Mus musculus Disks large-associated protein 4 (Dlgap4)

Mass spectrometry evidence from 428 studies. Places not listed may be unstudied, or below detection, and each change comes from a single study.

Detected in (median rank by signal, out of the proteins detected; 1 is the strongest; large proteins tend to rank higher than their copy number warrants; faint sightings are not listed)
- tendon: #390 of 2300 (1 study)
- 1-cell embryo: #440 of 2500 (1 study)
- mammary xenograft tumor (Homo sapiens with Mus musculus): #950 of 8100 (1 study)
- 2-cell embryo: #530 of 2200 (1 study)
- oocytes: #510 of 2000 (8 studies, middle half 430 to 890)
- MII oocytes: #840 of 5200 (3 studies, 530 to 1700)
- embryonic cerebral cortex: #970 of 6200 (2 studies, 860 to 1100)
- prefrontal cortex: #930 of 5600 (4 studies, 760 to 1000)
- cultured hippocampal neurons: #880 of 4400 (1 study)
- thalamus: #1300 of 8800 (1 study)
- germinal vesicle oocytes: #880 of 3800 (2 studies, 700 to 1000)
- 4-cell embryo: #680 of 2000 (3 studies, 480 to 890)
- embryo head: #1300 of 7400 (1 study)
- 8-cell embryo: #770 of 2400 (3 studies, 700 to 1000)
- morula: #920 of 3300 (3 studies, 820 to 1300)
- full-grown oocytes: #980 of 3200 (2 studies, 330 to 1600)
- late 2-cell embryo: #1300 of 5200 (2 studies, 860 to 1700)
- late 1-cell embryo: #1300 of 5200 (2 studies, 930 to 1700)
- immortalized bone marrow-derived macrophages: #1200 of 3900 (4 studies, 1100 to 3800)
- cortical neurons (Mus musculus with West Nile virus): #1400 of 4800 (1 study)
- neocortex: #1500 of 5100 (1 study)
- oocytes and preimplantation embryos: #1100 of 2600 (1 study)
- cortical neurons: #1500 of 5200 (8 studies, middle half 1100 to 1600)
- frontal cortex: #1500 of 5400 (2 studies, 1500 to 1600)
- peritoneal exudate cells: #1500 of 4700 (1 study)
- podocytes: #1800 of 7400 (1 study)
- hepatoma cells: #2000 of 8600 (1 study)
- cerebral cortex: #1500 of 4800 (14 studies, middle half 1300 to 1700)
- C2C12 myotubes: #1300 of 3800 (3 studies, 990 to 2600)
- inhibitory forebrain neurons: #1300 of 3800 (1 study)
- striatum: #1700 of 5400 (8 studies, middle half 1200 to 2200)
- cerebellum: #1700 of 5700 (8 studies, middle half 1500 to 2100)
- cortical cultures: #1300 of 2700 (2 studies, 620 to 1900)
- liver sinusoidal endothelial cells: #2000 of 6500 (1 study)
- hippocampus: #1700 of 4500 (36 studies, middle half 1300 to 1900)
- peritoneal macrophages: #2100 of 6800 (1 study)
- brain: #1800 of 5200 (42 studies, middle half 1400 to 2100)
- skeletal muscle: #2100 of 6500 (3 studies, 1700 to 2300)
- cortical cultures (Mus musculus with Human alphaherpesvirus 1): #1700 of 4100 (1 study)
- cultured microglia: #2200 of 7000 (1 study)
- cortex: #1900 of 5400 (2 studies, 1600 to 2200)
- hippocampal neurons: #2200 of 7300 (2 studies, 2000 to 2500)
- intestine: #2300 of 7800 (2 studies, 1800 to 2900)
- spinal cord stem cell cultures: #1800 of 4900 (1 study)
- KPK cells: #1600 of 3700 (1 study)
- motor cortex: #1200 of 2100 (1 study)
- renal proximal tubule cells: #1200 of 2000 (1 study)
- blastocyst: #1900 of 5100 (2 studies, 1700 to 2200)
- neuroblastoma tumor: #2500 of 8200 (2 studies, 2400 to 2600)
- hypothalamus: #2200 of 6200 (6 studies, 1800 to 3300)
- glomeruli: #2800 of 9700 (1 study)
- mini-oocytes: #2200 of 6000 (1 study)
- peritoneal mast cells: #2000 of 4700 (1 study)
- pancreatic cancer cells: #2500 of 7100 (1 study)
- Purkinje cells: #1500 of 2600 (1 study)
- olfactory bulb: #1800 of 3600 (3 studies, 1500 to 1800)
- bone marrow-derived macrophages: #2400 of 6300 (6 studies, 880 to 3200)
- calvaria: #2000 of 4600 (1 study)
- brainstem: #2200 of 5000 (2 studies, 2100 to 2200)
- lung adenocarcinoma cells: #2300 of 5500 (1 study)
- KP-1 cells: #1900 of 3600 (1 study)
- lung neutrophils: #2000 of 4000 (2 studies, 1600 to 2300)
- testis: #2600 of 6600 (6 studies, 1900 to 3900)
- muscle stem cells: #2600 of 6900 (1 study)
- B16-F10 cells: #2700 of 7400 (1 study)
- corpus callosum: #2300 of 5100 (2 studies, 1800 to 2700)
- primary myoblasts: #2500 of 6000 (1 study)
- somites: #2800 of 7500 (1 study)
- spinal cord neural stem cells: #2400 of 5400 (1 study)
- lens: #1800 of 3100 (2 studies, 1400 to 2100)
- embryo: #2400 of 5400 (2 studies, 990 to 3800)
- primary neurons: #3200 of 9200 (1 study)
- cardiac outflow tract: #2600 of 6200 (1 study)
- microglia: #2600 of 6100 (6 studies, 1600 to 3100)
- dentate gyrus: #2100 of 3800 (2 studies, 1300 to 2800)
- E0771 cells: #2600 of 6000 (1 study)
- colon: #3100 of 8200 (4 studies, 2000 to 4100)
- Hoxb8-derived macrophages: #2200 of 4300 (1 study)
- cortico-hippocampal neurons: #2100 of 3800 (1 study)
- spinal cord: #2500 of 5300 (2 studies, 1900 to 3200)
- forebrain: #3000 of 7600 (1 study)
- iKras PDAC cells: #2500 of 5100 (1 study)
- neural retina: #2700 of 6200 (2 studies, 2600 to 2900)
- retinal progenitor cells: #2400 of 4700 (1 study)
- marginal zone B cells: #2500 of 4900 (1 study)
- skin fibroblasts: #2600 of 5400 (1 study)
- splenic marginal zone B cells: #2500 of 4900 (1 study)
- gonadal white adipocytes: #3100 of 7600 (1 study)
- anterior presomitic mesoderm: #3100 of 7500 (1 study)
- aorta: #2400 of 4600 (2 studies, 2200 to 2700)
- head: #2700 of 5800 (1 study)
- Th2 cells: #3100 of 7200 (1 study)
- mixed forebrain culture: #2100 of 3300 (1 study)
- bone marrow neutrophils: #2200 of 3700 (2 studies, 2200 to 2300)
- peripheral nerve: #2000 of 2900 (1 study)
- paw skin: #3100 of 6900 (2 studies, 2400 to 3800)
- posterior presomitic mesoderm: #3200 of 7400 (1 study)
- BV-2 cells: #2900 of 6100 (4 studies, 1300 to 3800)
- NIH-3T3 cells: #2900 of 6200 (2 studies, 2500 to 3400)
- glomerulus: #2900 of 6100 (3 studies, 2800 to 3900)
- hippocampal CA pyramidal cell layer: #2300 of 3800 (1 study)
- Hepa 1-6 cells: #2900 of 6100 (2 studies, 2400 to 3500)
- blood myeloid cells: #2900 of 6000 (1 study)
- sciatic nerve: #3200 of 7000 (3 studies, 2800 to 3500)
- lung: #3000 of 6300 (12 studies, middle half 2400 to 3500)
- lung fibroblasts: #3200 of 7100 (1 study)
- MutuDC cells: #3100 of 6400 (1 study)
- thoracic aorta: #3400 of 7900 (1 study)
- GT1-7 cells: #2400 of 3700 (1 study)
- forearm bone: #3100 of 6400 (1 study)
- femur: #3100 of 6200 (1 study)
- spleen B cells: #3000 of 5900 (2 studies)
- retina: #2900 of 5400 (6 studies, 1800 to 3900)
- T-cell blasts: #2500 of 4100 (1 study)
- activated CD4+ T cells: #2800 of 4800 (1 study)
- pancreatic islets: #3400 of 7200 (4 studies, 2200 to 4800)
- natural killer cells: #2700 of 4600 (1 study)
- diaphragm: #3100 of 6100 (1 study)
- kidney glomerulus: #3800 of 8800 (1 study)
- pluripotent stem cells: #3400 of 7000 (1 study)
- large intestine: #3500 of 7300 (1 study)
- activated splenocytes: #2900 of 5000 (1 study)
- mast cells: #3300 of 6600 (1 study)
- primary hepatocytes: #2900 of 4900 (2 studies, 2200 to 3500)
- subcutaneous white adipose tissue: #3400 of 7100 (2 studies, 3300 to 3500)
- stomach: #3600 of 7700 (3 studies, 3500 to 4300)
- BMA3.1A7 cells: #3000 of 5500 (1 study)
- macrophages: #3000 of 5500 (2 studies, 2200 to 3900)
- tenocytes: #3200 of 6200 (1 study)
- pelvis: #3200 of 6100 (1 study)
- B16 cells: #3100 of 5600 (1 study)
- round spermatids: #3000 of 5200 (1 study)
- T cells: #3400 of 6800 (2 studies, 3200 to 3700)
- spleen: #3500 of 7000 (10 studies, middle half 2600 to 4000)
- embryonic fibroblasts: #3400 of 6700 (15 studies, middle half 2500 to 4200)
- lung tumor: #3100 of 5500 (1 study)
- astrocytes: #3500 of 6800 (2 studies, 3100 to 3900)
- colon epithelial cells: #3500 of 6800 (3 studies, 2900 to 3500)
- epididymal white adipose tissue: #3100 of 5500 (4 studies, 2500 to 4100)
- LLC cells: #3100 of 5500 (1 study)
- reprogrammed hepatocytes: #2600 of 3800 (1 study)
- kidney: #3800 of 7900 (5 studies, 3200 to 5500)
- splenic red pulp macrophages: #3400 of 6400 (1 study)
- pancreatic epithelial cells: #3100 of 5400 (1 study)
- midbrain: #3000 of 5100 (1 study)
- ovary: #3600 of 6900 (2 studies, 3300 to 3800)
- IMG microglial cells: #3800 of 7700 (2 studies, 3600 to 3900)
- circle of Willis: #2700 of 4000 (1 study)
- CD4+ T cells: #3700 of 7100 (6 studies, 3000 to 4500)
- B cells: #3400 of 6000 (3 studies, 1700 to 4800)
- heart: #3300 of 5500 (4 studies, 2000 to 3600)
- embryonic stem cells: #3300 of 5600 (15 studies, middle half 3100 to 3900)
- Neuro-2a cells: #3800 of 7200 (2 studies, 3600 to 4100)
- nucleus accumbens: #3300 of 5400 (1 study)
- Th17 cells: #3500 of 6000 (1 study)
- fibroblasts: #4100 of 7900 (1 study)
- Ba/F3 cells: #3400 of 5700 (1 study)
- left atrium: #3400 of 5300 (2 studies, 2900 to 3800)
- lymph node T cells: #3900 of 7000 (1 study)
- brown adipose tissue: #3300 of 5200 (2 studies, 2700 to 4000)
- gonadal adipose tissue: #3700 of 6400 (1 study)
- liver: #3700 of 6400 (25 studies, middle half 3100 to 4500)
- cytotoxic T cells: #3800 of 6800 (3 studies, 3700 to 3900)
- C2C12 cells: #3700 of 6100 (2 studies, 2400 to 5000)
- CGR8 cells: #3700 of 6000 (1 study)
- brain endothelial cells: #3800 of 6400 (2 studies, 3400 to 4200)
- CD8+ T cells: #4000 of 7100 (7 studies, 2600 to 4600)
- bEnd.3 cells: #3500 of 5300 (2 studies, 3400 to 3600)
- immortalized macrophages: #3400 of 4900 (1 study)
- pericytes: #3500 of 5000 (1 study)
- gastruloids: #3500 of 5000 (1 study)
- small cell lung cancer cells: #3700 of 5700 (1 study)
- J774A.1 cells: #3800 of 5900 (1 study)
- small intestine: #3900 of 6000 (2 studies, 3500 to 4300)
- ML-1 cells: #4200 of 7000 (1 study)
- thymus: #4500 of 7900 (2 studies, 4300 to 4600)
- dorsal root ganglion: #4700 of 8800 (2 studies, 4300 to 5100)
- visceral adipose tissue: #4000 of 6300 (2 studies, 2000 to 6000)
- pancreas: #4500 of 7900 (1 study)
- AML cells: #3900 of 5600 (1 study)
- activated B cells: #4700 of 7800 (2 studies, 4300 to 5100)
- spinal cord macrophages: #4900 of 8400 (1 study)
- blood progenitor cells: #5000 of 8300 (1 study)
- bone marrow: #4900 of 7600 (2 studies, 4300 to 5400)
- hippocampal graft (Homo sapiens with Mus musculus): #5300 of 7600 (1 study)

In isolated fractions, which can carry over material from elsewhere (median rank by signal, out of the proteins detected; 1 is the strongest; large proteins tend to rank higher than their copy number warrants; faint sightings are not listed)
- brain, membranes: #550 of 4300 (2 studies, 450 to 640)
- brain, synaptoneurosomes: #630 of 4300 (1 study)
- frontal cortex, synaptosomes: #600 of 2800 (1 study)
- prefrontal cortex, synaptic membranes: #660 of 3100 (1 study)
- hippocampus, synaptosomes: #850 of 4900 (4 studies, 680 to 1900)
- cerebral cortex, synaptoneurosomes: #1100 of 8600 (1 study)
- hippocampus, synaptic membranes: #680 of 2900 (1 study)
- brain, synaptic vesicles: #730 of 3100 (1 study)
- cerebral cortex, synaptosomes: #1400 of 6400 (2 studies, 870 to 1900)
- embryonic stem cells, chromatin: #1700 of 7900 (1 study)
- cortical neuron neurites, neurites: #1400 of 4500 (1 study)
- striatum, synaptosomes: #2100 of 7800 (1 study)
- cerebral cortex, cytosol: #2300 of 8200 (1 study)
- bone marrow, cytoplasm: #2300 of 8000 (1 study)
- hippocampus, cytosol: #2300 of 7800 (1 study)

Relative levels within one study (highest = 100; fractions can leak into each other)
- brain 100, kidney 16, liver 15
- 4-cell embryo 100, late 2-cell embryo 99, MII oocytes 95, late 1-cell embryo 87, down to blastocyst 36
- BV-2 cells 100, cultured microglia 89, microglia 47
- brain 100, liver 25, kidney 23
- skeletal muscle 100, brain 99, lung 50, large intestine 42, down to bone marrow 27
- sciatic nerve 100, paw skin 60, dorsal spinal cord 41, dorsal root ganglion 36
- fractions of neural stem cells: cytosol 100, whole 58, nucleus 12

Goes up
- cultured mouse cells with mutant ZNG1 vs cultured mouse cells with wild-type ZNG1 | ZNG1 mutant vs wild type, both with Beng50 | 1.5-fold (n=4)
- cultured early preimplantation embryos of mice | cycloheximide (12 h) vs untreated (12 h) | 1.6-fold (n=2)
- epididymal visceral white adipose tissue of mice | 4 weeks high-fat diet then 4 weeks chow vs 8 weeks regular chow | quantified only in HFD then chow (n=5)
- mouse embryonic stem cell-derived gastruloids | 120 h vs 0 h | 1.6-fold (n=3)
- medium conditioned for 24 h by gonadal white adipose tissue adipocytes from high-fat-diet-fed mice | medium from Atg7 knockout adipocytes vs medium from wild type adipocytes, both on high-fat diet | 2-fold (n=4)
- neutrophils differentiated from mouse Hoxb8 cells for 4 days vs mouse Hoxb8 cell-derived progenitors, before differentiation | day 4 neutrophils vs day 0 progenitors, control cells | 1.8-fold (n=3)
- kidney of adult male C57BL/6 mice | sepsis-associated acute kidney injury vs sepsis without kidney injury, both 24 h after LPS | 2.9-fold (n=6)
- cytoplasmic fraction of livers from 3-month-old C57BL/6 mice | hepatocyte-specific Atg7 knockout vs control | 2.3-fold
- cytoplasmic fraction of livers from 3-month-old C57BL/6 mice | hepatocyte Atg7 knockout with p62 S351A vs control | 2.2-fold
- whole lung of C57BL/6 mice | old (24 months) vs young (3 months) | quantified only in old (n=4)
- mouse macrophages in culture | Neisseria OMVs (50 µg/mL, 24 h) vs PBS | 1.6-fold (n=3)
- mouse MBEC4 brain microvascular endothelial cells | low arginine vs normal arginine medium, both with GCN2iB | 1.6-fold (n=3)
- neocortex lysate of CD-1 mice | E15.5 vs E14 | 1.5-fold (n=3)
- mouse NIH/3T3 fibroblasts | cycloheximide vs control | 1.9-fold (n=4)
- oocytes isolated from mouse ovaries | postnatal day 5 vs day 2 | 2.9-fold (n=6)
- pancreas of mice | cerulein-induced acute pancreatitis vs sham | 1.5-fold (n=6)
- primary myoblasts isolated from mouse gastrocnemius muscle and expanded in culture | ERK inhibitor (24 h) vs DMSO | 6.3-fold (n=3)
- mouse RAW264.7 macrophage cell line | IFN-γ and LPS (24 h) vs untreated | 2.3-fold (n=3, technical repeats)
- sorted male germ cells from mouse testis | round spermatids vs late diplotene spermatocytes | quantified only in Round spermatids (n=3)
- spleen of C57BL/6J mice | 4 weeks vs 1 week of age | 1.6-fold (n=10)

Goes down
- primary B cells from mouse lymph nodes | activated vs naive | 1.6-fold (n=3)
- B cells purified from lymph nodes of adult C57BL/6 mice | anti-CD40 + IL-4 (40 h) vs naive | 1.6-fold (n=3)
- blastocysts from C57BL/6J female x PWK/PhJ male mice, cultured in vitro from 8-cell embryos vs full-grown oocytes of C57BL/6J female mice | blastocyst vs full-grown oocyte | 6.2-fold (n=2)
- brain of C57BL/6J mice | 4 weeks vs 1 week of age | 1.6-fold (n=9)
- CD8+ T cells from wild-type mice | CD3/CD28 stimulation for 48 h vs not stimulated, Foxk1 knockout | 2.7-fold (n=4)
- mouse embryonic fibroblasts and early iPSC colonies during reprogramming with Yamanaka factors | CYLD-deficient vs wild-type, day 3 of reprogramming | 1.7-fold (n=3)
- mouse embryonic fibroblasts and early iPSC colonies during reprogramming with Yamanaka factors | CYLD-deficient vs wild-type, day 4 of reprogramming | 2.4-fold (n=3)
- mouse embryonic fibroblasts and early iPSC colonies during reprogramming with Yamanaka factors | day 3 vs day 0 of reprogramming, wild-type | 1.7-fold (n=3)
- immortalized bone-marrow-derived macrophages from mice | Pam3CSK4 priming then transfected Kdo2-lipid A vs untreated | 1.7-fold (n=3)
- immortalized bone-marrow-derived macrophages from mice | Pam3CSK4 priming then transfected lipid IVa vs untreated | 1.7-fold (n=3)
- kidney of C57BL/6J mice | 4 weeks vs 1 week of age | 1.5-fold (n=10)
- primary hepatocytes isolated from liver of adult male C57BL/6NTac mice and 2D-cultured vs liver of adult male C57BL/6NTac mice | 24 h 2D culture of primary hepatocytes vs whole liver | 1.7-fold (n=8)
- striatum of mice | R6/2 vs non-carrier, both with astrocyte-targeted ZFP | 2.9-fold (n=3)
- testes of adult mice | Mov10l1 conditional knockout vs littermate control | 2.7-fold (n=5)

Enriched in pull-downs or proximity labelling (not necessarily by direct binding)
- anti-PKA phospho-substrate (RRXS/T) pull-downs from wild-type mouse brain | PKA phospho-substrate antibody pull-down vs IgG control | quantified only in PKA substrate IP (n=4)
- streptavidin pull-downs from brainstem of adult mice | TH-Cre;Rosa26-TurboID biotinylated-protein pull-down vs wild-type without TurboID | 2.1-fold (n=3)
- biotin-labeled proteins enriched from mouse cerebellum after in vivo photo-proximity labeling with GRID2 nanobody Nb381-DBF and labeling reagent 2 | light irradiation (100 mA) vs no light | 3-fold (n=2)
- biotin-labeled proteins enriched from mouse cerebellum after in vivo photo-proximity labeling with GRID2 nanobody Nb381-DBF and labeling reagent 2 | light irradiation (50 mA) vs 0 mA | 3.5-fold (n=2)
- biotin-labeled proteins enriched from mouse cerebellum after in vivo photo-proximity labeling with GRID2 nanobody Nb381-DBF and labeling reagent 3 (Hyd-PEG4-dBt) | light irradiation (100 mA) vs no light | 3.4-fold (n=2)
- biotin-labeled proteins enriched from mouse cerebellum after in vivo photo-proximity labeling with labeling reagent 2 | Nb381-DBF (GRID2-targeted) vs MBF-COOH photosensitizer | 2.8-fold (n=2)
- streptavidin pull-downs of biotinylated proteins from mouse cortical neurons | PSD95 turboID vs cytosolic turboID | 7.6-fold (n=2)
- streptavidin pull-downs of biotinylated proteins from mouse cortical neurons | Homer1 turboID vs cytosolic turboID | 2.6-fold (n=2)
- streptavidin pull-downs of biotinylated proteins from mouse cortical neurons | PSD95 turboID vs no turboID | 36-fold (n=2)
- streptavidin pull-downs from cortex of adult mice | Camk2a-TurboID neuron pull-down vs no-TurboID control pull-down | 4-fold (n=3)
- streptavidin pull-downs of biotinylated proteins from cultured mouse embryonic cortical neurons | Myc-BirA*-TRIM67 deltaRING pull-down vs Myc-BirA* alone | 2.1-fold (n=2)
- BioID streptavidin pull-downs from cultured mouse cortical neurons | PSD95 BioID pull-down vs luciferase BioID control | 2.4-fold (n=3)
- biotinylated proteins captured from hippocampal CA1 pyramidal neurons of mice | PSD95 intrabody-TurboID vs control TurboID, wild-type mice, 1 month | 8-fold (n=4)
- biotinylated proteins captured from hippocampal CA1 pyramidal neurons of mice | PSD95 intrabody-TurboID vs control TurboID, AppNL-G-F mice, 1 month | 6.5-fold (n=4)
- biotinylated proteins captured from hippocampal CA1 pyramidal neurons of mice | PSD95 intrabody-TurboID vs control TurboID, wild-type mice, 6 months | 8-fold (n=4)
- biotinylated proteins captured from hippocampal CA1 pyramidal neurons of mice | PSD95 intrabody-TurboID vs control TurboID, AppNL-G-F mice, 6 months | 7.5-fold (n=4); this study has 4 more such comparisons
- anti-FLAG pull-downs from hippocampus of P150 mice | PSD95-FLAG pull-down vs no-FLAG control | 91-fold (n=3)
- Cplx4 peptide affinity purifications from detergent extracts of adult mouse retina | wild-type Cplx4 peptide pull-down vs SNARE-binding-deficient mutant Cplx4 peptide pull-down | 2.1-fold (n=6, technical repeats)
- anti-DDX41 or IgG immunoprecipitates from mouse retina | anti-DDX41 pull-down from wild-type vs IgG control pull-down | 2.3-fold (n=4)
- streptavidin pull-downs from somatosensory cortex of Tlx3-Cre mice (layer 5 IT neurons) | PSD-targeted TurboID vs no TurboID | 110-fold (n=2)
- streptavidin pull-downs from somatosensory cortex of Tlx3-Cre mice (layer 5 IT neurons) | PSD-targeted TurboID vs cytoplasmic TurboID | 9.6-fold (n=3)
- streptavidin pull-downs from somatosensory cortex of Sim1-Cre mice (layer 5 PT neurons) | PSD-targeted TurboID vs cytoplasmic TurboID | 8.2-fold (n=3)

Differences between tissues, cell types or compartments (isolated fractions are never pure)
- Mus musculus | brain capillary fraction vs whole brain lysate | 1.7-fold lower (n=4)
- Mus musculus | isolated brain endothelial cells vs full brain tissue | 1.8-fold lower (n=4)
- Mus musculus synaptic membranes | cerebellum vs hippocampus, males | 3.1-fold lower (n=4)
- Mus musculus | cerebellum vs frontal cortex | 1.5-fold lower (n=8)
- Mus musculus | GFP-positive interneurons vs GFP-negative cells, both sham | 2-fold higher (n=6)
- Mus musculus | kidney vs brain | 6.2-fold lower (n=2)
- Mus musculus | kidney vs brain | 4.5-fold lower (n=2)
- Mus musculus | liver vs brain | 6.6-fold lower (n=2)
- Mus musculus | liver vs brain | 4-fold lower (n=2)
- Mus musculus nuclear extract | lung vs liver, ZT7 | 4-fold higher (n=3)
- Mus musculus nuclear extract | lung vs liver, ZT10 | 3.1-fold higher (n=3)
- mouse neural stem cells | nucleus vs whole cell input | 4.8-fold lower (n=4)
- mouse neural stem cells | nucleus vs cytosol | 8.5-fold lower (n=4)

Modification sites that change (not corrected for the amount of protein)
- S135 phosphorylation (B1AZP2): cultured hippocampal neurons from mouse embryos (DIV21) | high KCl (56 mM, 5 min) vs low KCl (5.6 mM, 5 min) | 2.8-fold lower (n=4)
- S367 phosphorylation (B1AZP2): cultured hippocampal neurons from mouse embryos (DIV21) | high KCl (56 mM, 5 min) vs low KCl (5.6 mM, 5 min) | 1.8-fold lower (n=4)
- S410 phosphorylation (B1AZP2): hippocampus of adult male C57BL/6N mice | pilocarpine-induced status epilepticus vs mock treatment, both 4 h after, diazepam given to both | 1.3-fold higher (n=4)
- S512 phosphorylation (B1AZP2): hippocampus of adult male C57BL/6N mice | pilocarpine-induced status epilepticus vs mock treatment, both 4 h after, diazepam given to both | 1.4-fold lower (n=4)
- S611 phosphorylation (B1AZP2): cultured hippocampal neurons from mouse embryos (DIV21) | high KCl (56 mM, 5 min) vs low KCl (5.6 mM, 5 min) | 1.5-fold higher (n=4)
- S620 phosphorylation (B1AZP2): hippocampus of adult male C57BL/6N mice | pilocarpine-induced status epilepticus vs mock treatment, both 4 h after, diazepam given to both | 1.4-fold higher (n=4)
- S941 phosphorylation (B1AZP2): hippocampus of adult male C57BL/6N mice | pilocarpine-induced status epilepticus vs mock treatment, both 4 h after, diazepam given to both | 1.4-fold lower (n=4)
- S973 phosphorylation (B1AZP2): Erk1-knockout, Erk2-null mouse embryonic stem cells expressing analogue-sensitive Erk2 Q103A and inducible cRAF-ErT2 | 4OHT induction of cRAF-ErT2 (2 h) vs non-induced, both with DMSO | 2.7-fold higher (n=3)
- T121 phosphorylation (B1AZP2): cultured hippocampal neurons from mouse embryos (DIV21) | high KCl (56 mM, 5 min) vs low KCl (5.6 mM, 5 min) | 1.6-fold lower (n=4)
- T311 phosphorylation (B1AZP2): cultured hippocampal neurons from mouse embryos (DIV21) | high KCl (56 mM, 5 min) vs low KCl (5.6 mM, 5 min) | 1.8-fold lower (n=4)
- T627 phosphorylation (B1AZP2): cultured hippocampal neurons from mouse embryos (DIV21) | high KCl (56 mM, 5 min) vs low KCl (5.6 mM, 5 min) | 1.5-fold lower (n=4)
- T714 phosphorylation (B1AZP2): cultured hippocampal neurons from mouse embryos (DIV21) | high KCl (56 mM, 5 min) vs low KCl (5.6 mM, 5 min) | 1.7-fold higher (n=4)
- T915 phosphorylation (B1AZP2): hippocampus of adult male C57BL/6N mice | pilocarpine-induced status epilepticus vs mock treatment, both 4 h after, diazepam given to both | 1.3-fold lower (n=4)
- T915 phosphorylation (B1AZP2): hippocampus of adult male C57BL/6N mice | pilocarpine-induced status epilepticus vs mock treatment, both 24 h after, diazepam given to both | 1.3-fold lower (n=4)